# Xenopus laevis wrnip1 (Werner helicase interacting protein 1) [Q50JE6]

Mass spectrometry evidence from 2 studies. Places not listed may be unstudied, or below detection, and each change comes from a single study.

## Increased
- sperm chromatin re-isolated from Xenopus laevis egg extract; UV-C irradiated DNA vs untreated DNA: 83x (n=4)
- chromatin-bound proteins from sperm chromatin incubated in Xenopus laevis egg extract; Polk depletion vs mock depletion, on UV-C treated sperm chromatin: 9.6x (n=4)
- chromatin-bound proteins from sperm chromatin incubated in Xenopus laevis egg extract; Rev1 depletion vs mock depletion, on UV-C treated sperm chromatin: 3.1x (n=4)